**CIS1 – Citrate synthase in Chlamydomonas reinhardtii**

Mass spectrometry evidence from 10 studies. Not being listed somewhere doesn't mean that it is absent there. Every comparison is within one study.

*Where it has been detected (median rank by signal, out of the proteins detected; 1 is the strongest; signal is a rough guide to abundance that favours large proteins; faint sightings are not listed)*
- cultured cells | no. 520 of 1900 (9 studies, middle half 380 to 660)

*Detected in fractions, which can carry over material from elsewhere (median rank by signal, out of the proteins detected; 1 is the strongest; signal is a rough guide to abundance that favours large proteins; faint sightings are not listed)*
- cultured cells, mitochondria | no. 89 of 600 (1 study)
- cultured cells, thylakoid membranes | no. 220 of 1300 (1 study)